## Danio rerio acetyl-CoA carboxylase (acacb) [A0A8M9PKW2]

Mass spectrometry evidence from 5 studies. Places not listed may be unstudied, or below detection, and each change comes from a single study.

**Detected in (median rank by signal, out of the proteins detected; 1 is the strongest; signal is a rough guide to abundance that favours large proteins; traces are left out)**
ventricle; no. 1200 of 5000 (1 study)
atrium; no. 2000 of 5300 (1 study)
sperm; no. 1900 of 4700 (1 study)
liver; no. 2200 of 5200 (1 study)
embryo; no. 3100 of 7700 (1 study)
larval trunk; no. 3700 of 5700 (1 study)